# murD, UDP-N-acetylmuramoylalanine--D-glutamate ligase, Bacillus subtilis [Q03522]

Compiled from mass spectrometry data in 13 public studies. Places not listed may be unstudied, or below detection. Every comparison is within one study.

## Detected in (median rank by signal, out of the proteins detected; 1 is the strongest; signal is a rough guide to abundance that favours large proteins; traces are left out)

cultured cells: #420 of 1700 (8 studies, middle half 310 to 560)
spores and germinating cells: #410 of 1500 (1 study)
pellicle biofilm: #630 of 2500 (1 study)
spores: #580 of 1500 (2 studies, 510 to 660)

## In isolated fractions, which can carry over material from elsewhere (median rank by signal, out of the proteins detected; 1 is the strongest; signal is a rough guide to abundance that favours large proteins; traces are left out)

cultured cells, soluble fraction: #300 of 1700 (1 study)

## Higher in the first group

subtilin-induced IsaA production (2 h) vs non-induced — crude membrane fraction of Bacillus subtilis 168 carrying pRAG3::isaA grown in LB medium — quantified only in IsaA induced (n=3)

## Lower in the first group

3% ethanol (60 min) vs untreated — Bacillus subtilis PY79 wild-type cells — 1.5× (n=3)
3% ethanol (60 min) vs untreated, in stressosome deletion strain — Bacillus subtilis PY79 cells with clean deletion of rsbRA-rsbS and all other stressosome components — 1.9× (n=3)
3% ethanol (60 min) vs untreated, in rsbRA/rsbS stop-codon strain — Bacillus subtilis PY79 cells with stop codons in rsbRA and rsbS and deletion of other stressosome components — 2.1× (n=3)
transition phase vs late exponential phase, wild type — Bacillus subtilis 168 cells grown in LB — 1.6× (n=4)
20 h vs 8 h of biofilm growth — pellicle biofilm of Bacillus subtilis NCIB 3610 — 2.2× (n=3)
32 h vs 8 h of biofilm growth — pellicle biofilm of Bacillus subtilis NCIB 3610 — 2.3× (n=3)